**Anti-Myc pull-down of SHP2 T42A from EGF-stimulated SHP2-knockout human HEK293 cells**

SHP2 (gene PTPN11) is a tyrosine phosphatase whose N-terminal SH2 domain binds phosphotyrosine peptides and also keeps the enzyme auto-inhibited. The disease-associated T42A substitution lies in this N-SH2 domain and increases its affinity for phosphopeptides. Myc-tagged SHP2 T42A was expressed in HEK293 cells lacking endogenous SHP2, the cells were stimulated for 10 minutes with 100 ng/ml EGF, and anti-Myc pull-downs were compared with those from empty-vector cells.

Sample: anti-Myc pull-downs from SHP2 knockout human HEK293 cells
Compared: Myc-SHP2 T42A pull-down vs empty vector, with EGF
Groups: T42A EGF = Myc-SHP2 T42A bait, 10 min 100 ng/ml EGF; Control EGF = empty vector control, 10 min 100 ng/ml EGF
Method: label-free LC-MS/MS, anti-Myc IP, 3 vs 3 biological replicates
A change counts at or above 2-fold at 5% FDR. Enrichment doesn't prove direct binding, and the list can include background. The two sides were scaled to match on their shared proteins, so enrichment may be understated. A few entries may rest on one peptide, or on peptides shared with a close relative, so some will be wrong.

Of 1392 proteins compared, 1 was enriched.

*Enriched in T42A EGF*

| gene | accession | name | fold change | consistent replicates | q |
| --- | --- | --- | --- | --- | --- |
| PTPN11 | Q06124 | Tyrosine-protein phosphatase non-receptor type 11 | 38-fold | 3/3 | 0.02 |

The SHP2 bait is the only protein to pass the enrichment test over the empty-vector pull-downs, and no additional phosphoproteins reach significance despite the mutant's stronger N-SH2 binding. Weak and transient SH2-mediated interactions are often lost during immunoprecipitation and washing.